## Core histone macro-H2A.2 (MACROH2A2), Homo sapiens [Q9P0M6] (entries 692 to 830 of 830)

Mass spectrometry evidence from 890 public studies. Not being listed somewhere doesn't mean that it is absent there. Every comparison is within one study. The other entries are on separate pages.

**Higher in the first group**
- MVA infection with cytosine arabinoside (12 h) vs mock-infected (12 h) — PMA-differentiated human THP-1 macrophages — 1.4-fold (n=2)
- PMA-differentiated M0 macrophages vs undifferentiated THP-1 monocytes — PMA-differentiated human THP-1 macrophages vs human THP-1 cells — 2.5-fold (n=3)
- 2% DMSO vs N2B27 medium without DMSO — human naive pluripotent stem cells differentiated in 2D culture toward trophectoderm — 1.9-fold
- H2O2 (60 min) vs untreated — chromatin fraction of human U2OS cells — 2.5-fold (n=4)
- TA shRNA knockdown vs no knockdown, both with doxycycline for 9 days — human WaGa Merkel cell carcinoma cells — 1.7-fold (n=3)
- TA shRNA knockdown vs wild type (10 days) — human WaGa Merkel cell carcinoma cells — 1.9-fold (n=3)

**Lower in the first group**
- adrenocortical tumour vs normal adrenal tissue — adrenal gland tissue from children — 2.2-fold (n=32)
- menadione vs untreated — human DU145 prostate cancer cells — 1.7-fold (n=4)
- DAP5 shRNA knockdown vs non-targeting shRNA — human H9 embryonic stem cells grown on Matrigel after passage on mouse feeder fibroblasts — 3.1-fold (n=4)
- toxic epidermal necrolysis vs healthy skin — pan-cytokeratin-positive keratinocytes laser-microdissected from FFPE skin biopsies of people — 1.8-fold (n=5)
- polychromatophilic stage vs late basophilic stage — FACS-sorted erythroid cells from in vitro differentiation of human CD34+ hematopoietic stem and progenitor cells — 3.2-fold (n=4)
- doxycycline-induced EWSR1-FLI1 knockdown vs untreated — human EW-7 Ewing sarcoma cells with doxycycline-inducible EWSR1-FLI1 shRNA — 2.3-fold (n=3)
- neoplastic parenchyma vs histologically healthy acinar parenchyma — microdissected parenchymal regions of pancreas from pancreatic ductal adenocarcinoma patients — 1.6-fold (n=9)
- 5 µM FRB44 vs untreated — patient-derived GNS166 glioma stem cells cultured as adherent neural stem cell cultures — 2-fold (n=4)
- 5 µM FRB56 vs untreated — patient-derived GNS166 glioma stem cells cultured as adherent neural stem cell cultures — 1.9-fold (n=4)
- naive (passage 12 of conversion) vs primed hESCs — acid-extracted nuclear proteins from human H9 embryonic stem cells — 12-fold (n=4)
- passage 9 of conversion vs primed hESCs — acid-extracted nuclear proteins from human H9 embryonic stem cells — 6.5-fold (n=4)
- NAA38 knockout vs wild type — human HAP1 cells — 8.4-fold (n=4)
- BRG1 knockout after 8 months vs early time point — human HCT116 colorectal cancer cells — 1.6-fold (n=2)
- Httex1 72Q vs Httex1 16Q — urea-soluble insoluble fraction of human HEK293 cells transfected with huntingtin exon 1 constructs — 1.6-fold (n=3)
- replicative senescent vs proliferative, both ATP-supplemented — NP-40-insoluble fraction of human IMR90 lung fibroblasts — 1.6-fold (n=4)
- replicative senescence vs proliferative — human IMR90 lung fibroblasts — 1.6-fold (n=4)
- ATG12 knockout vs wild type — day-12 induced neurons derived from human H9 embryonic stem cells — 1.3-fold (n=3)
- day 60 vs day 5 of maturation, cTnC D65A mutant — human iPSC-derived cardiomyocytes — 1.7-fold (n=3)
- hepatocellular carcinoma vs intrahepatic cholangiocarcinoma on normal liver — fresh-frozen tumour tissue from patients with liver or bile duct cancers — 5.6-fold (n=6)
- transformed M1B26 cells vs MCF10A cells — FACS-sorted green-labelled human M1B26 cells (transformed MCF10A derivative) vs FACS-sorted red-labelled human MCF10A breast epithelial cells — 1.8-fold (n=5)
- FGF2 (24 h) vs control — human MCF-7 breast cancer cells — 1.6-fold (n=3)
- co-culture with neural progenitor cells vs spheroids alone — human MCF-7 breast cancer cells FACS-sorted from 3D spheroids — 1.6-fold (n=4)
- fixed for 24 h (0.3) vs fresh — single human MDA cells — 2-fold (n=19)
- fixed for 24 h (1) vs fresh — single human MDA cells — 1.7-fold (n=19)
- IGF1 supplementation vs none, day 5 of differentiation — primary human myotubes differentiated in culture from skeletal muscle myoblasts in serum-free medium — 1.7-fold (n=4)
- IGF1 supplementation vs none, day 7 of differentiation — primary human myotubes differentiated in culture from skeletal muscle myoblasts in serum-free medium — 1.8-fold (n=4)
- IGF1 supplementation vs none, day 8 of differentiation — primary human myotubes differentiated in culture from skeletal muscle myoblasts in serum-free medium — 1.6-fold (n=4)
- IGF1 supplementation vs none, day 9 of differentiation — primary human myotubes differentiated in culture from skeletal muscle myoblasts in serum-free medium — 1.6-fold (n=4)
- day 120 vs day 40 in hSYN1::dTomato+ neurons — hSYN1::dTomato-positive cells FACS-sorted from telencephalic organoids grown from human H9 dual reporter stem cells — 1.9-fold (n=3)
- acinar cell carcinoma vs normal — formalin-fixed paraffin-embedded pancreas tissue from people — 2.1-fold (n=9)
- pancreatic ductal adenocarcinoma vs normal — formalin-fixed paraffin-embedded pancreas tissue from people — 2-fold (n=9)
- signet ring carcinoma cells vs non-cancerous epithelial cells — laser-microdissected cells from formalin-fixed prostate tissue of a patient with signet ring cell carcinoma — 4.2-fold (n=3)
- STAU1 knockdown vs control — human RD embryonal rhabdomyosarcoma cells — 4-fold (n=3)
- 48 h after enzymatic dissociation vs undissociated monolayer — human induced pluripotent stem cell-derived retinal pigment epithelium monolayers — 1.4-fold (n=3)
- palbociclib alone (enlarged) vs palbociclib plus Torin1 for 6 days — human RPE1 cells arrested in G1 with palbociclib — 1.4-fold (n=3)
- enlarged cells vs contact-inhibited cells, both in palbociclib for 6 days — human RPE1 cells arrested in G1 with palbociclib — 1.4-fold (n=3)
- 10 µM TBBPA vs DMSO (4 days) — in vitro differentiated human SGBS adipocytes — 2.3-fold (n=4)
- 10 µM TBBPS vs DMSO (4 days) — in vitro differentiated human SGBS adipocytes — 2.1-fold (n=4)
- 10 µM TCBPS vs DMSO (4 days) — in vitro differentiated human SGBS adipocytes — 2-fold (n=4)
- periprosthetic joint infection vs non-infectious arthroplasty failure — sonicate fluid from arthroplasty components removed at revision surgery from people — 2.1-fold (n=24)
- etoposide-resistant WERI-ETOR vs parental WERI-RB1 — human WERI-RB1 retinoblastoma cells — 13-fold (n=5)
- aging vs control — human WI-38 fibroblast cells — 2-fold

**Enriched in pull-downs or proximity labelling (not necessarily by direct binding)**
- GFP-ELOF1 pull-down vs GFP alone, untreated — GFP pull-downs from chromatin-enriched fractions of human cells — 19-fold (n=4)
- GFP-ELOF1 pull-down vs GFP alone, after UV — GFP pull-downs from chromatin-enriched fractions of human cells — 8.7-fold (n=4)
- mutant GFP-ELOF1 pull-down vs GFP alone, untreated — GFP pull-downs from chromatin-enriched fractions of human cells — 25-fold (n=4)
- mutant GFP-ELOF1 pull-down vs GFP alone, after UV — GFP pull-downs from chromatin-enriched fractions of human cells — 12-fold (n=4)
- guanidine-extracted ECM-enriched fraction vs tissue lysis buffer soluble fraction — engineered vascular tissues (fibrin-based 3D hydrogels) from primary human aortic smooth muscle cells, deglycosylated — 29-fold (n=7)
- METTL3-BirA* (C-terminal) pull-down vs BirA* alone — streptavidin BioID pull-downs from human HEK293 T-REx Flp-In cells — 2.9-fold (n=4)
- METTL3-BirA* (C-terminal) pull-down vs NLS-BirA* — streptavidin BioID pull-downs from human HEK293 T-REx Flp-In cells — 3.2-fold (n=4)
- anti-pS65-Ub IP vs IgG isotype control IP — anti-ubiquitin-pS65 and control IgG immunoprecipitates from frontal cortex of Alzheimer's disease patients — 5.7-fold (n=5)
- anti-FLAG (FLAG-TCF7L1) pull-down vs IgG control — chromatin immunoprecipitates from doxycycline-induced human H9-TCF7L1 embryonic stem cells — quantified only in FLAG-TCF7L1 (n=3)
- UTP4-GFP pull-down vs control — anti-GFP pull-downs from human HCT116 cells — 7.3-fold (n=3)
- PES1-GFP pull-down vs untagged control — anti-GFP pull-downs from human HCT116 cells — 5.8-fold (n=5)
- EdU-biotin nascent DNA pull-down vs no biotin-azide control — nascent DNA iPOND pull-downs from human HCT116 cells — quantified only in untreated (n=3)
- RIPK2-miniTurbo pull-down vs GFP-miniTurbo, both DMSO — streptavidin pull-downs of miniTurbo proximity labelling in human Flp-In T-REx 293 cells — 2-fold (n=3)
- GFP-NRBP1 pull-down vs wild-type cells (no GFP), untreated — anti-GFP pull-downs from human HEK293 cells — 2-fold (n=5, technical repeats)
- BmTyr with Cu labeling vs untransfected — human HEK293T cells, nucleus proximity-labeling samples — quantified only in BmTyr Cu (n=3)
- N-terminal BirA-PAX3-FOXO1 proximity labelling vs BirA alone — streptavidin pull-downs of biotinylated proteins from human HEK293T cells — 4.7-fold (n=4)
- C-terminal BirA-PAX3-FOXO1 proximity labelling vs BirA alone — streptavidin pull-downs of biotinylated proteins from human HEK293T cells — 4.6-fold (n=4)
- 3xFLAG-RRP1B pull-down vs empty FLAG vector, with non-targeting siRNA — anti-FLAG pull-downs from human HEK293T cells — quantified only in RRP1B siCTRL (n=3)
- ZBTB11-GFP pull-down vs GFP alone — anti-GFP chromatin pull-downs from human HEK293T cells with doxycycline-induced GFP-tagged protein — quantified only in ZBTB11-GFP (n=2)
- 3xFLAG-DIDO1 pull-down vs empty vector — anti-FLAG pull-downs from human HEK293T cells transiently transfected with 3xFLAG constructs — quantified only in DIDO1 (n=3)
- 3xFLAG-DIDO2 pull-down vs empty vector — anti-FLAG pull-downs from human HEK293T cells transiently transfected with 3xFLAG constructs — quantified only in DIDO2 (n=3)
- 3xFLAG-DIDO3 pull-down vs empty vector — anti-FLAG pull-downs from human HEK293T cells transiently transfected with 3xFLAG constructs — quantified only in DIDO3 (n=3)
- 3xFLAG-DIDO3 ΔSPOC pull-down vs empty vector — anti-FLAG pull-downs from human HEK293T cells transiently transfected with 3xFLAG constructs — quantified only in DIDO3 ΔSPOC (n=3)
- nucleosome pull-down vs empty beads — streptavidin-bead pull-downs from human HEK293T cell lysate — 17-fold (n=3)
- chromatosome (unmodified H1.2) pull-down vs empty beads — streptavidin-bead pull-downs from human HEK293T cell lysate — 13-fold (n=3)
- VPS72 antibody IP vs GFP antibody IP — native mononucleosome chromatin immunoprecipitates from human HEK293T cells — quantified only in VPS72 IP (n=2)
- anti-GATA4 pull-down from wild-type vs GATA4-knockout cells — anti-GATA4 pull-downs from nuclear extracts of human iPSC-derived cardiac progenitors — 7.8-fold (n=3)
- H3K9me3-targeted ProtA-Turbo vs IgG-targeted control — streptavidin pull-downs after antibody-targeted ProtA-Turbo biotinylation in human MCF7 cells — 2.9-fold (n=3)
- His6-Max pull-down vs His6-GFP control pull-down — His6-tagged bait pull-downs on m-IMAC columns from human MCF-7 cell lysate — 4.5-fold (n=3, technical repeats)
- 3D spheres enriched for cancer stem cells vs adherent 2D culture — primary high-grade serous ovarian cancer cells derived from patient ascites and cultured ex vivo — 2.1-fold (n=10)
- UVC-irradiated EdU-labelled vs non-irradiated EdU-labelled — anti-EdU/streptavidin pull-downs of repaired chromatin from hTert-immortalised human skin fibroblasts — 6-fold (n=3)
- UVC-irradiated EdU-labelled vs UVC-irradiated unlabelled — anti-EdU/streptavidin pull-downs of repaired chromatin from hTert-immortalised human skin fibroblasts — 6.2-fold (n=3)
- Flag-Tet2CD pull-down vs empty vector pull-down — anti-FLAG pull-downs from human SW620 colon cancer cells — 2.1-fold (n=3, technical repeats)
- GFP-FAM111A wild type with doxycycline vs no doxycycline — GFP-Trap pull-downs from human U2OS cells with doxycycline-inducible GFP-FAM111 constructs — 5.1-fold (n=3)
- PARP1-GFP pull-down vs GFP alone, unirradiated — anti-GFP pull-downs from human U2OS (FRT) cells expressing GFP-tagged proteins — quantified only in PARP1 (n=4)
- PARP1-GFP pull-down vs GFP alone, both UV-C irradiated — anti-GFP pull-downs from human U2OS (FRT) cells expressing GFP-tagged proteins — quantified only in PARP1, UV (n=4)
- YFP-PML pull-down vs wild-type control pull-down, both untreated — anti-GFP nanobody pull-downs from nuclear extracts of human U2OS cells — 4.7-fold (n=4)
- YFP-PML pull-down vs wild-type control pull-down, both treated with 1 uM arsenic for 2 h — anti-GFP nanobody pull-downs from nuclear extracts of human U2OS cells — 4-fold (n=4)
- GFP-TPX2 pull-down vs GFP alone — anti-GFP pull-downs from human U2OS cells — quantified only in GFP-TPX2 (n=3)

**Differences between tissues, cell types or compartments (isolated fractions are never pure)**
- late vs early endosomes, infected without amphotericin B — Homo sapiens A549 cells — 2.5-fold higher (n=3)
- primary adipocytes vs stromal vascular fraction — Homo sapiens — 11-fold lower (n=7)
- immune-enriched vs tumor-enriched cellular neighborhood — archival FFPE triple-negative breast cancer tissue, laser-microdissected cellular neighborhoods — 1.8-fold lower (n=4)
- nucleus vs cytosol, resting cells — Homo sapiens CD4+ T cells — 14-fold higher (n=3)
- isolated cerebral vessels vs bulk cortical tissue — cortical brain tissue of healthy adult humans — 2.5-fold higher (n=4)
- cortical plate vs ventricular zone — microdissected layers of human developing neocortex — 2.1-fold higher (n=4, technical repeats)
- nucleus vs cytoplasm in mock-infected cells — Homo sapiens cultured cells — quantified only in mock nucleus (n=4)
- cultured fibroblasts vs cultured keratinocytes — Homo sapiens — 5.2-fold lower (n=5)
- heavy EVs vs small EVs — conditioned medium of human DiFi colorectal cancer cells grown in a 3D hollow-fiber bioreactor — quantified only in Heavy EVs (n=4)
- dorsal subventricular zone vs cerebral cortex — formalin-fixed paraffin-embedded mid-gestation human fetal brain tissue (14-16 gestational weeks) — 3.6-fold lower (n=6)
- embryonic stem cells vs foreskin fibroblasts — Homo sapiens — quantified only in hESCs (n=3)
- FOXJ1-positive vs FOXJ1-negative epithelium — laser-microdissected epithelial cells from human fallopian tube lesions and high-grade serous carcinoma — 1.6-fold lower (n=25)
- fibroblasts vs iPSCs — Homo sapiens — 1.7-fold higher (n=3)
- nuclear vs cytoplasmic fraction, mock-infected — Homo sapiens foreskin fibroblasts — quantified only in Nucleus mock (n=3)
- nuclear fraction vs cytoplasmic fraction — Homo sapiens HEK293F cells — quantified only in nucleus input (n=4)
- HepG2 cells vs PH5CH hepatocytes — Homo sapiens — 3.4-fold higher (n=3)
- HUVECs vs iPSCs — Homo sapiens — quantified only in iPSC (n=3)
- neurites vs somata, wild-type ZNF804A — Homo sapiens iPSC-derived cortical neurons — 3.8-fold lower (n=5)
- KURAMOCHI vs OVSAHO cells — Homo sapiens — 4.7-fold lower (n=6)
- KURAMOCHI vs NIHOVCAR3 cells — Homo sapiens — 5.4-fold lower (n=6)
- KURAMOCHI vs CAOV3 cells — Homo sapiens — 4.3-fold lower (n=6)
- liver sinusoidal endothelial cells vs hepatocytes — Homo sapiens — 13-fold lower (n=3)
- MoVes vs small EVs — extracellular vesicles from human MDA-MB-231 breast cancer cells — 34-fold lower (n=3)
- nucleus vs whole cell input — human neural stem cells — 43-fold higher (n=4)
- nucleus vs cytosol — human neural stem cells — 47-fold higher (n=4)
- hSYN1::dTomato+ neurons vs SOX2::EGFP+ progenitors at day 40 — Homo sapiens — 1.7-fold higher (n=3)
- ductal organoids vs exocrine tissue — Homo sapiens — 6.3-fold lower (n=2)
- islets vs exocrine tissue, non-pregnant — Homo sapiens — 2-fold higher (n=6)
- stroma vs tumor epithelium — Homo sapiens — 2.9-fold lower (n=15)
- RKO cells vs iPSCs — Homo sapiens — 6.2-fold higher (n=3)
- SCC-25 cells vs HSC-6 cells — Homo sapiens — 6.4-fold higher (n=3)
- skull vs pelvis — Homo sapiens — 1.9-fold lower (n=15)
- tumor cell compartment vs stroma compartment, primary tumor — Homo sapiens — 7.1-fold higher (n=12)
- spinal cord vs cerebral cortex — formalin-fixed paraffin-embedded mid-gestation human fetal brain tissue (14-16 gestational weeks) — 3.2-fold lower (n=6)
- small membrane-bound remnants vs cell lysate — human SW620 colorectal cancer cells — quantified only in SW620 lysate (n=3)
- whole adipose tissue vs stromal vascular fraction — Homo sapiens — 4-fold lower (n=7)

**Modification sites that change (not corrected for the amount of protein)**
- K116 ubiquitylation (diGly remnant) (Q9P0M6): GCN2 knockout vs AAVS1 control, both treated with azacytidine (4 h) — human HAP1 cells — 6.9-fold higher (n=3)
- K246 acetylation (Q9P0M6): catalytically inactive HDAC2 transgene vs wild type — human HAP1 cells — 1.5-fold higher (n=3)
- K246 acetylation (Q9P0M6): HDAC3 knockout with catalytically inactive HDAC3 vs wild type — human HAP1 cells — 1.7-fold higher (n=3)
- K304 acetylation (Q9P0M6): catalytically inactive HDAC2 transgene vs wild type — human HAP1 cells — 2.1-fold higher (n=3)
- K304 acetylation (Q9P0M6): HDAC2 knockout with catalytically inactive HDAC2 vs wild type — human HAP1 cells — 2.1-fold higher (n=3)
- K304 acetylation (Q9P0M6): HDAC3 knockout with catalytically inactive HDAC3 vs wild type — human HAP1 cells — 3-fold higher (n=3)
- S129 phosphorylation (Q9P0M6): MRTX1257 (24 h) vs DMSO — human MIA PaCa-2 pancreatic cancer cells — 1.4-fold lower (n=4)
- S129 phosphorylation (Q9P0M6): 10% serum (10 min) vs untreated — human ML-1 cells — 3.4-fold lower (n=4)
- S129 phosphorylation (Q9P0M6): 4 days vs 0 min of differentiation — human pluripotent stem cells differentiating into cerebral organoids — 1.6-fold higher (n=4)
- S129 phosphorylation (Q9P0M6): 8 days vs 0 min of differentiation — human pluripotent stem cells differentiating into cerebral organoids — 1.5-fold higher (n=4)
- S129 phosphorylation (Q9P0M6): LB-100 (4 µM, 12 h) vs untreated — human SW-480 colorectal adenocarcinoma cells — 1.8-fold higher (n=4)
- S173 phosphorylation (Q9P0M6): 10% serum (10 min) vs untreated — human BT-474 cells — 250-fold higher (n=4)
- S173 phosphorylation (Q9P0M6): vvDD-IL2 vaccinia virus infection vs mock — human PANC-1 pancreatic carcinoma cells — 1.3-fold higher (n=4)
- S173 phosphorylation (Q9P0M6): 4 days vs 0 min of differentiation — human pluripotent stem cells differentiating into cerebral organoids — 2-fold higher (n=4)
- S173 phosphorylation (Q9P0M6): 8 days vs 0 min of differentiation — human pluripotent stem cells differentiating into cerebral organoids — 2.4-fold higher (n=4)
- S209 phosphorylation (Q9P0M6): 10% serum (10 min) vs untreated — human HepG2 cells — 3.9-fold higher (n=4)